**LOC100067491 Solute carrier family 23 member 2, Equus caballus**

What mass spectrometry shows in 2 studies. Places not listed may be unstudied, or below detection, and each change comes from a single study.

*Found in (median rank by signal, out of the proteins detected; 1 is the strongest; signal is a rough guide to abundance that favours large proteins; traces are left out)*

- deep digital flexor tendon  rank 840 of 3900 (1 study)
- superficial digital flexor tendon  rank 1000 of 4600 (1 study)
- common digital extensor tendon  rank 1100 of 3800 (1 study)
- articular cartilage  rank 1100 of 3000 (1 study)